# Oxysterol-binding protein (Osbpl7), Rattus norvegicus

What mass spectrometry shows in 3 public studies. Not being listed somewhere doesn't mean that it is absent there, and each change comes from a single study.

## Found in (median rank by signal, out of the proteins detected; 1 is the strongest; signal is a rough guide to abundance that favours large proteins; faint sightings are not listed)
• frontal cortex | rank 3900 of 6700 (1 study)
• neurointermediate lobe of pituitary | rank 4800 of 7000 (1 study)
• INS-1E cells | rank 6300 of 10000 (1 study)

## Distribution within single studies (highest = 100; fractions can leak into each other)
• fractions of INS-1E cells: nucleus 100, cytoplasm 35, whole 27, membranes 25

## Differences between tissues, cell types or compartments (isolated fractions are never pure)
• Rattus norvegicus INS-1E cells | nucleus vs total lysate | 3.3x higher (n=3)